## rspR HTH-type transcriptional repressor RspR, Escherichia coli

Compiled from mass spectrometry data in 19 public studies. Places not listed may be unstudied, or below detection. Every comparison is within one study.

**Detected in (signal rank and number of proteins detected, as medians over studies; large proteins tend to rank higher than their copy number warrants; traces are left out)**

- cultured cells — rank 1400 of 2200 (14 studies, middle half 1200 to 1500)
- cultured cells (Escherichia coli with Escherichia phage hildybeyeler) — rank 1500 of 2400 (1 study)

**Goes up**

- early stationary phase vs exponential phase, in Escherichia coli K-12 DH5α cells grown in M9LB medium: 2.8-fold (n=3)
- lon E240K suppressor vs rnpA49 parent, both at 40 C, in Escherichia coli K-12 MG1655 cultures: 1.4-fold (n=2)
- 5x rnpA49 amplification vs rnpA49 parent, both at 40 C, in Escherichia coli K-12 MG1655 cultures: 1.4-fold (n=2)
- stationary phase (22 h) vs exponential phase (3 h), in Escherichia coli BLR(DE3) cells grown in Luria Bertani broth: 3.9-fold (n=5)

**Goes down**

- editing-deficient IleRS vs wild-type IleRS, both with clpB deletion and norvaline added, in Escherichia coli K-12 cells: 1.8-fold (n=4)
- valine added vs no addition, editing-deficient IleRS, in Escherichia coli K-12 cells: 1.6-fold (n=4)